## Sphingoid long-chain bases in human Huh7 cells fed iso-C16:0 versus palmitate

Huh7 human hepatoma cells were given 100 µM of either palmitate, the usual substrate of serine palmitoyltransferase, or its branched-chain isomer iso-C16:0, for 48 hours. Sphingolipids were then hydrolyzed to their long-chain bases. Iso fatty acids carry a methyl branch next to the chain end and are made mainly by bacteria.

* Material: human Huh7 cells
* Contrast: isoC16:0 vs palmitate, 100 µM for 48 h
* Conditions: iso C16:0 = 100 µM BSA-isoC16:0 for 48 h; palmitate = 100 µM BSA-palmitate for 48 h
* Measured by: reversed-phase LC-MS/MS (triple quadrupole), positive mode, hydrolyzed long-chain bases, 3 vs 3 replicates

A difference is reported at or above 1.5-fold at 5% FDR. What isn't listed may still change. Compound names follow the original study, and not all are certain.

Of 7 compounds compared, none was higher and 5 lower in “iso C16:0” than in “palmitate”.

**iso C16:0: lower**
* SPB 20:0	3.9x, 3/3 agree
* SPB 20:1	3.6x, 3/3 agree
* SPB 19:0	2.9x, 3/3 agree
* SPB 19:1	2.7x, 3/3 agree
* SPB 18:0	1.8x, 3/3 agree

Several minor bases, including the C18 sphinganine-type base and the saturated and monounsaturated C19 and C20 bases, are lower with the branched acid. Straight-chain and branched bases of the same composition share one name, so branched products from iso-C16:0 cannot be told apart from normal ones here.